== PPP2CA, Serine/threonine-protein phosphatase, Felis catus ==

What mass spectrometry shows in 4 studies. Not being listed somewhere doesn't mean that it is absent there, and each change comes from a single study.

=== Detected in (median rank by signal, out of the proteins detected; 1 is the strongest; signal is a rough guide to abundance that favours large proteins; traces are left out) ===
- brain | no. 240 of 1300 (1 study)
- oocytes | no. 920 of 3200 (1 study)
- renal medulla | no. 830 of 2400 (1 study)
- renal cortex | no. 1100 of 2600 (1 study)
- connective tissue | no. 1200 of 1800 (1 study)
- skeletal muscle | no. 1400 of 2100 (1 study)